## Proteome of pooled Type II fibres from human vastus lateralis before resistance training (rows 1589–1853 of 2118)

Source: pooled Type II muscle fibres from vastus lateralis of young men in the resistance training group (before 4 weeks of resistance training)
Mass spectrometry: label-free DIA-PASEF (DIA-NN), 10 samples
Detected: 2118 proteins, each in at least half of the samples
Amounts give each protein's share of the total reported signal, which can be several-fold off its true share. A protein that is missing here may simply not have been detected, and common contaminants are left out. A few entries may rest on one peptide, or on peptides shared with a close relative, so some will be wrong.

| Gene | Description | Amount (ppm) | Found in |
| --- | --- | --- | --- |
| SH3BGRL | Adapter SH3BGRL | 27 | 10/10 |
| MRPL49 | Large ribosomal subunit protein mL49 | 27 | 10/10 |
| TMEM143 | Transmembrane protein 143 | 27 | 10/10 |
| EIF4E3 | Eukaryotic translation initiation factor 4E type 3 | 27 | 10/10 |
| ASPN | Asporin | 27 | 10/10 |
| UBE3A | Ubiquitin-protein ligase E3A | 27 | 10/10 |
| H2BC20P | Putative histone H2B type 2-C | 27 | 10/10 |
| EIF4G2 | Eukaryotic translation initiation factor 4 gamma 2 | 27 | 10/10 |
| SPAG7 | Sperm-associated antigen 7 | 27 | 9/10 |
| NDUFAF5 | Arginine-hydroxylase NDUFAF5, mitochondrial | 27 | 10/10 |
| ETF1 | Eukaryotic peptide chain release factor subunit 1 | 27 | 10/10 |
| DCAF7 | DDB1- and CUL4-associated factor 7 | 27 | 10/10 |
| GLUL | Glutamine synthetase | 27 | 10/10 |
| TIMM22 | Mitochondrial import inner membrane translocase subunit Tim22 | 26 | 9/10 |
| GUSB | Beta-glucuronidase | 26 | 10/10 |
| VPS37C | Vacuolar protein sorting-associated protein 37C | 26 | 10/10 |
| SH3BGRL3 | SH3 domain-binding glutamic acid-rich-like protein 3 | 26 | 8/10 |
| TOM1L2 | TOM1-like protein 2 | 26 | 10/10 |
| SSB | Lupus La protein | 26 | 10/10 |
| RPS3 | Small ribosomal subunit protein uS3 | 26 | 10/10 |
| SUOX | Sulfite oxidase, mitochondrial | 26 | 10/10 |
| CBX3 | Chromobox protein homolog 3 | 26 | 9/10 |
| MYO18A | Unconventional myosin-XVIIIa | 26 | 9/10 |
| NFS1 | Cysteine desulfurase | 26 | 10/10 |
| SLK | STE20-like serine/threonine-protein kinase | 26 | 9/10 |
| CD44 | CD44 antigen | 26 | 10/10 |
| UBAP2L | Ubiquitin-associated protein 2-like | 26 | 9/10 |
| PF4 | Platelet factor 4 | 26 | 10/10 |
| PTCD3 | Small ribosomal subunit protein mS39 | 26 | 10/10 |
| RPS27L | Ribosomal protein eS27-like | 26 | 10/10 |
| MTX1 | Metaxin-1 | 26 | 10/10 |
| DBNL | Drebrin-like protein | 26 | 10/10 |
| PDIA4 | Protein disulfide-isomerase A4 | 26 | 10/10 |
| PTGR1 | Prostaglandin reductase 1 | 25 | 10/10 |
| AHSA1 | Activator of 90 kDa heat shock protein ATPase homolog 1 | 25 | 9/10 |
| TIMM21 | Mitochondrial import inner membrane translocase subunit Tim21 | 25 | 10/10 |
| OSBPL1A | Oxysterol-binding protein-related protein 1 | 25 | 10/10 |
| LMOD2 | Leiomodin-2 | 25 | 8/10 |
| ARMT1 | Damage-control phosphatase ARMT1 | 25 | 10/10 |
| LAMTOR1 | Ragulator complex protein LAMTOR1 | 25 | 10/10 |
| SNX3 | Sorting nexin-3 | 25 | 10/10 |
| NHERF2 | Na(+)/H(+) exchange regulatory cofactor NHE-RF2 | 25 | 8/10 |
| DPT | Dermatopontin | 25 | 7/10 |
| RPA3 | Replication protein A 14 kDa subunit | 25 | 9/10 |
| SRPRB | Signal recognition particle receptor subunit beta | 25 | 10/10 |
| TNXB | Tenascin-X | 25 | 10/10 |
| CNPY2 | Protein canopy homolog 2 | 25 | 10/10 |
| CLUH | Clustered mitochondria protein homolog | 25 | 10/10 |
| ARPC5L | Actin-related protein 2/3 complex subunit 5-like protein | 25 | 10/10 |
| HPR | Haptoglobin-related protein | 25 | 8/10 |
| PPME1 | Protein phosphatase methylesterase 1 | 25 | 10/10 |
| BCO2 | Carotenoid-cleaving dioxygenase, mitochondrial | 25 | 7/10 |
| ARCN1 | Coatomer subunit delta | 25 | 10/10 |
| CARS1 | Cysteine--tRNA ligase, cytoplasmic | 25 | 9/10 |
| NT5DC1 | 5'-nucleotidase domain-containing protein 1 | 25 | 10/10 |
| MVP | Major vault protein | 25 | 9/10 |
| SPEG | Striated muscle preferentially expressed protein kinase | 25 | 10/10 |
| ATP1A1 | Sodium/potassium-transporting ATPase subunit alpha-1 | 24 | 10/10 |
| LACTB2 | Endoribonuclease LACTB2 | 24 | 8/10 |
| AMBP | Protein AMBP | 24 | 10/10 |
| GCN1 | Stalled ribosome sensor GCN1 | 24 | 10/10 |
| NIPSNAP3A | Protein NipSnap homolog 3A | 24 | 7/10 |
| CDV3 | Protein CDV3 homolog | 24 | 10/10 |
| HDLBP | Vigilin | 24 | 10/10 |
| SFXN1 | Sideroflexin-1 | 24 | 6/10 |
| AGT | Angiotensinogen | 24 | 9/10 |
| TMX3 | Protein disulfide-isomerase TMX3 | 24 | 10/10 |
| MRPL44 | Large ribosomal subunit protein mL44 | 24 | 9/10 |
| C4orf54 | Uncharacterized protein C4orf54 | 24 | 9/10 |
| RDH14 | Retinol dehydrogenase 14 | 24 | 9/10 |
| PPM1B | Protein phosphatase 1B | 24 | 10/10 |
| NRDC | Nardilysin | 24 | 9/10 |
| CFHR1 | Complement factor H-related protein 1 | 24 | 8/10 |
| DYNC1LI1 | Cytoplasmic dynein 1 light intermediate chain 1 | 24 | 10/10 |
| GPHN | Gephyrin | 24 | 10/10 |
| HNRNPH3 | Heterogeneous nuclear ribonucleoprotein H3 | 24 | 10/10 |
| ITPA | Inosine triphosphate pyrophosphatase | 24 | 8/10 |
| NUDC | Nuclear migration protein nudC | 24 | 10/10 |
| RPL13A | Large ribosomal subunit protein uL13 | 24 | 9/10 |
| ALPK3 | Alpha-protein kinase 3 | 24 | 10/10 |
| TMEM205 | Transmembrane protein 205 | 24 | 9/10 |
| PPP1R12A | Protein phosphatase 1 regulatory subunit 12A | 24 | 6/10 |
| PALLD | Palladin | 24 | 10/10 |
| SNAP29 | Synaptosomal-associated protein 29 | 24 | 10/10 |
| HSPBP1 | Hsp70-binding protein 1 | 24 | 10/10 |
| H6PD | GDH/6PGL endoplasmic bifunctional protein | 24 | 10/10 |
| MAPRE3 | Microtubule-associated protein RP/EB family member 3 | 24 | 8/10 |
| NANS | N-acetylneuraminate-9-phosphate synthase | 24 | 9/10 |
| SERBP1 | SERPINE1 mRNA-binding protein 1 | 24 | 10/10 |
| HLA-DRA | HLA class II histocompatibility antigen, DR alpha chain | 24 | 10/10 |
| ALDH1A2 | Retinal dehydrogenase 2 | 24 | 9/10 |
| SAR1A | Small COPII coat GTPase SAR1A | 24 | 10/10 |
| RAB5A | Ras-related protein Rab-5A | 23 | 10/10 |
| CUL3 | Cullin-3 | 23 | 10/10 |
| HNRNPA0 | Heterogeneous nuclear ribonucleoprotein A0 | 23 | 10/10 |
| AUH | Methylglutaconyl-CoA hydratase, mitochondrial | 23 | 9/10 |
| CHID1 | Chitinase domain-containing protein 1 | 23 | 10/10 |
| SHMT1 | Serine hydroxymethyltransferase, cytosolic | 23 | 10/10 |
| AARSD1 | Alanyl-tRNA editing protein Aarsd1 | 23 | 10/10 |
| DPP3 | Dipeptidyl peptidase 3 | 23 | 10/10 |
| RABGGTA | Geranylgeranyl transferase type-2 subunit alpha | 23 | 10/10 |
| LPIN1 | Phosphatidate phosphatase LPIN1 | 23 | 10/10 |
| ATL2 | Atlastin-2 | 23 | 10/10 |
| THAP4 | Peroxynitrite isomerase THAP4 | 23 | 10/10 |
| MRPS25 | Small ribosomal subunit protein mS25 | 23 | 10/10 |
| CEFIP | Cardiac-enriched FHL2-interacting protein | 23 | 9/10 |
| ABCE1 | ATP-binding cassette sub-family E member 1 | 23 | 8/10 |
| ALYREF | THO complex subunit 4 | 23 | 10/10 |
| MLYCD | Malonyl-CoA decarboxylase, mitochondrial | 23 | 10/10 |
| CLASP2 | CLIP-associating protein 2 | 23 | 10/10 |
| PVALB | Parvalbumin alpha | 23 | 8/10 |
| DHRS7C | Dehydrogenase/reductase SDR family member 7C | 22 | 10/10 |
| CPNE3 | Copine-3 | 22 | 10/10 |
| POTEE | POTE ankyrin domain family member E | 22 | 5/10 |
| CACYBP | Calcyclin-binding protein | 22 | 7/10 |
| ISCA2 | Iron-sulfur cluster assembly 2 homolog, mitochondrial | 22 | 8/10 |
| MAPDA | N6-Methyl-AMP deaminase | 22 | 10/10 |
| TKT | Transketolase | 22 | 10/10 |
| LRRC39 | Leucine-rich repeat-containing protein 39 | 22 | 8/10 |
| MRPS27 | Small ribosomal subunit protein mS27 | 22 | 9/10 |
| DDX6 | Probable ATP-dependent RNA helicase DDX6 | 22 | 9/10 |
| SERPINA4 | Kallistatin | 22 | 10/10 |
| XRCC5 | X-ray repair cross-complementing protein 5 | 22 | 10/10 |
| GART | Trifunctional purine biosynthetic protein adenosine-3 | 22 | 10/10 |
| COL1A1 | Collagen alpha-1(I) chain | 22 | 10/10 |
| GADD45GIP1 | Large ribosomal subunit protein mL64 | 22 | 10/10 |
| GAA | Lysosomal alpha-glucosidase | 21 | 10/10 |
| CHP1 | Calcineurin B homologous protein 1 | 21 | 8/10 |
| RPS17 | Small ribosomal subunit protein eS17 | 21 | 8/10 |
| TPPP3 | Tubulin polymerization-promoting protein family member 3 | 21 | 9/10 |
| TPD52L1 | Tumor protein D53 | 21 | 9/10 |
| PRKAG1 | 5'-AMP-activated protein kinase subunit gamma-1 | 21 | 9/10 |
| UBAP2 | Ubiquitin-associated protein 2 | 21 | 7/10 |
| RSU1 | Ras suppressor protein 1 | 21 | 10/10 |
| PHYH | Phytanoyl-CoA dioxygenase, peroxisomal | 21 | 10/10 |
| WDR44 | WD repeat-containing protein 44 | 21 | 10/10 |
| MEMO1 | Protein MEMO1 | 21 | 9/10 |
| MRPS17 | Small ribosomal subunit protein uS17m | 21 | 7/10 |
| RBM8A | RNA-binding protein 8A | 21 | 8/10 |
| TMPO | Lamina-associated polypeptide 2, isoforms beta/gamma | 21 | 9/10 |
| CNBP | CCHC-type zinc finger nucleic acid binding protein | 21 | 9/10 |
| FAM136A | Protein FAM136A | 21 | 9/10 |
| PPP2R5A | Serine/threonine-protein phosphatase 2A 56 kDa regulatory subunit alpha isoform | 21 | 8/10 |
| MANF | Mesencephalic astrocyte-derived neurotrophic factor | 21 | 9/10 |
| LSS | Lanosterol synthase | 21 | 10/10 |
| TMED9 | Transmembrane emp24 domain-containing protein 9 | 21 | 10/10 |
| MFN2 | Mitofusin-2 | 21 | 9/10 |
| DAP3 | Small ribosomal subunit protein mS29 | 21 | 10/10 |
| RBP1 | Retinol-binding protein 1 | 21 | 6/10 |
| AHCYL2 | Adenosylhomocysteinase 3 | 21 | 10/10 |
| OSBPL6 | Oxysterol-binding protein-related protein 6 | 21 | 10/10 |
| PPP3R1 | Calcineurin subunit B type 1 | 20 | 10/10 |
| RAB18 | Ras-related protein Rab-18 | 20 | 9/10 |
| GFM1 | Elongation factor G, mitochondrial | 20 | 9/10 |
| UBFD1 | Ubiquitin domain-containing protein UBFD1 | 20 | 10/10 |
| DHRS7B | Dehydrogenase/reductase SDR family member 7B | 20 | 9/10 |
| STX12 | Syntaxin-12 | 20 | 9/10 |
| OPTN | Optineurin | 20 | 10/10 |
| TBC1D17 | TBC1 domain family member 17 | 20 | 10/10 |
| APMAP | Adipocyte plasma membrane-associated protein | 20 | 8/10 |
| DNM2 | Dynamin-2 | 20 | 10/10 |
| HOMER2 | Homer protein homolog 2 | 20 | 10/10 |
| SH3KBP1 | SH3 domain-containing kinase-binding protein 1 | 20 | 9/10 |
| FLII | Protein flightless-1 homolog | 20 | 9/10 |
| GALT | Galactose-1-phosphate uridylyltransferase | 20 | 7/10 |
| ZBTB8OS | Protein archease | 20 | 8/10 |
| HSCB | Iron-sulfur cluster co-chaperone protein HscB | 20 | 10/10 |
| PGM2L1 | Glucose 1,6-bisphosphate synthase | 20 | 8/10 |
| ADIRF | Adipogenesis regulatory factor | 20 | 10/10 |
| COL18A1 | Collagen alpha-1(XVIII) chain | 20 | 8/10 |
| CRYM | Ketimine reductase mu-crystallin | 19 | 6/10 |
| NDUFAF4 | NADH dehydrogenase [ubiquinone] 1 alpha subcomplex assembly factor 4 | 19 | 9/10 |
| SCFD1 | Sec1 family domain-containing protein 1 | 19 | 8/10 |
| NXN | Nucleoredoxin | 19 | 10/10 |
| PAK1 | Serine/threonine-protein kinase PAK 1 | 19 | 10/10 |
| SARNP | SAP domain-containing ribonucleoprotein | 19 | 10/10 |
| SPPL2A | Signal peptide peptidase-like 2A | 19 | 10/10 |
| PIP4K2B | Phosphatidylinositol 5-phosphate 4-kinase type-2 beta | 19 | 9/10 |
| RPL18 | Large ribosomal subunit protein eL18 | 19 | 10/10 |
| CAMK2A | Calcium/calmodulin-dependent protein kinase type II subunit alpha | 19 | 8/10 |
| FNTA | Protein farnesyltransferase/geranylgeranyltransferase type-1 subunit alpha | 19 | 10/10 |
| RTN3 | Reticulon-3 | 19 | 9/10 |
| LMNB1 | Lamin-B1 | 19 | 7/10 |
| SIRT2 | NAD-dependent protein deacetylase sirtuin-2 | 19 | 7/10 |
| RBM38 | RNA-binding protein 38 | 19 | 10/10 |
| DENR | Density-regulated protein | 19 | 10/10 |
| UBQLN1 | Ubiquilin-1 | 19 | 10/10 |
| CD99L2 | CD99 antigen-like protein 2 | 19 | 10/10 |
| THNSL1 | Threonine synthase-like 1 | 19 | 8/10 |
| LRRC2 | Leucine-rich repeat-containing protein 2 | 19 | 9/10 |
| NGLY1 | Peptide-N(4)-(N-acetyl-beta-glucosaminyl)asparagine amidase | 19 | 6/10 |
| PTK2 | Focal adhesion kinase 1 | 19 | 9/10 |
| VAMP3 | Vesicle-associated membrane protein 3 | 19 | 9/10 |
| PFDN4 | Prefoldin subunit 4 | 19 | 10/10 |
| RPS24 | Small ribosomal subunit protein eS24 | 19 | 9/10 |
| ARHGAP17 | Rho GTPase-activating protein 17 | 19 | 8/10 |
| PLP2 | Proteolipid protein 2 | 19 | 8/10 |
| CTSZ | Cathepsin Z | 19 | 9/10 |
| SDR39U1 | Epimerase family protein SDR39U1 | 19 | 7/10 |
| LMO7 | LIM domain only protein 7 | 19 | 9/10 |
| PFAS | Phosphoribosylformylglycinamidine synthase | 19 | 8/10 |
| SARS2 | Serine--tRNA ligase, mitochondrial | 19 | 10/10 |
| TMED7 | Transmembrane emp24 domain-containing protein 7 | 18 | 7/10 |
| MAVS | Mitochondrial antiviral-signaling protein | 18 | 10/10 |
| PARP1 | Poly [ADP-ribose] polymerase 1 | 18 | 8/10 |
| STK24 | Serine/threonine-protein kinase 24 | 18 | 8/10 |
| YBX1 | Y-box-binding protein 1 | 18 | 10/10 |
| RTRAF | RNA transcription, translation and transport factor protein | 18 | 10/10 |
| NRBP1 | Nuclear receptor-binding protein | 18 | 10/10 |
| HMGB2 | High mobility group protein B2 | 18 | 9/10 |
| YARS1 | Tyrosine--tRNA ligase, cytoplasmic | 18 | 9/10 |
| PRUNE1 | Exopolyphosphatase PRUNE1 | 18 | 10/10 |
| AIMP2 | Aminoacyl tRNA synthase complex-interacting multifunctional protein 2 | 18 | 9/10 |
| SEPHS1 | Selenide, water dikinase 1 | 18 | 10/10 |
| FDX2 | Ferredoxin-2, mitochondrial | 18 | 10/10 |
| DDX3X | ATP-dependent RNA helicase DDX3X | 18 | 8/10 |
| RPL21 | Large ribosomal subunit protein eL21 | 18 | 9/10 |
| CCDC28B | Coiled-coil domain-containing protein 28B | 18 | 7/10 |
| RWDD1 | RWD domain-containing protein 1 | 18 | 10/10 |
| LGALSL | Galectin-related protein | 18 | 10/10 |
| LAMA4 | Laminin subunit alpha-4 | 18 | 10/10 |
| MAIP1 | m-AAA protease-interacting protein 1, mitochondrial | 18 | 10/10 |
| GNG12 | Guanine nucleotide-binding protein G(I)/G(S)/G(O) subunit gamma-12 | 17 | 9/10 |
| TIMM8B | Mitochondrial import inner membrane translocase subunit Tim8 B | 17 | 9/10 |
| RAB5C | Ras-related protein Rab-5C | 17 | 7/10 |
| MRPL48 | Large ribosomal subunit protein mL48 | 17 | 7/10 |
| ANK2 | Ankyrin-2 | 17 | 10/10 |
| ETHE1 | Persulfide dioxygenase ETHE1, mitochondrial | 17 | 5/10 |
| LGALS3BP | Galectin-3-binding protein | 17 | 8/10 |
| FAF1 | FAS-associated factor 1 | 17 | 8/10 |
| FASTKD2 | FAST kinase domain-containing protein 2, mitochondrial | 17 | 9/10 |
| SNX6 | Sorting nexin-6 | 17 | 10/10 |
| RPS23 | Small ribosomal subunit protein uS12 | 17 | 9/10 |
| MCFD2 | Multiple coagulation factor deficiency protein 2 | 17 | 9/10 |
| RAB12 | Ras-related protein Rab-12 | 17 | 9/10 |
| EIF3C | Eukaryotic translation initiation factor 3 subunit C | 17 | 10/10 |
| RPL10 | Large ribosomal subunit protein uL16 | 17 | 9/10 |
| NT5C | 5'(3')-deoxyribonucleotidase, cytosolic type | 17 | 9/10 |
| CD38 | ADP-ribosyl cyclase/cyclic ADP-ribose hydrolase 1 | 17 | 10/10 |
| CREG1 | Protein CREG1 | 17 | 9/10 |
| ACAD9 | Complex I assembly factor ACAD9, mitochondrial | 17 | 8/10 |
| GNG11 | Guanine nucleotide-binding protein G(I)/G(S)/G(O) subunit gamma-11 | 17 | 10/10 |
| CLEC3B | Tetranectin | 17 | 10/10 |
| TTC1 | Tetratricopeptide repeat protein 1 | 17 | 10/10 |
| FKBP15 | FK506-binding protein 15 | 17 | 8/10 |
| PCNP | PEST proteolytic signal-containing nuclear protein | 17 | 9/10 |
| AGPAT3 | 1-acyl-sn-glycerol-3-phosphate acyltransferase gamma | 16 | 10/10 |
| UQCC1 | Ubiquinol-cytochrome c reductase complex assembly factor 1 | 16 | 8/10 |
| HCCS | Holocytochrome c-type synthase | 16 | 10/10 |
| VAT1 | Synaptic vesicle membrane protein VAT-1 homolog | 16 | 9/10 |
| DNAJB2 | DnaJ homolog subfamily B member 2 | 16 | 8/10 |
| FILIP1 | Filamin-A-interacting protein 1 | 16 | 10/10 |
| THOP1 | Thimet oligopeptidase | 16 | 10/10 |
| DPP9 | Dipeptidyl peptidase 9 | 16 | 8/10 |
| CD2AP | CD2-associated protein | 16 | 8/10 |
| CRK | Adapter molecule crk | 16 | 9/10 |
| DNAJA4 | DnaJ homolog subfamily A member 4 | 16 | 9/10 |
| CKAP4 | Cytoskeleton-associated protein 4 | 16 | 8/10 |
| SPAG9 | C-Jun-amino-terminal kinase-interacting protein 4 | 16 | 9/10 |
| EIF5B | Eukaryotic translation initiation factor 5B | 16 | 8/10 |
| TSNAX | Translin-associated protein X | 16 | 10/10 |
| BPNT1 | 3'(2'),5'-bisphosphate nucleotidase 1 | 16 | 10/10 |
| AOC3 | Amine oxidase [copper-containing] 3 | 16 | 8/10 |
| APEX1 | DNA repair nuclease/redox regulator APEX1 | 16 | 9/10 |
| SIRT3 | NAD-dependent protein deacetylase sirtuin-3, mitochondrial | 16 | 10/10 |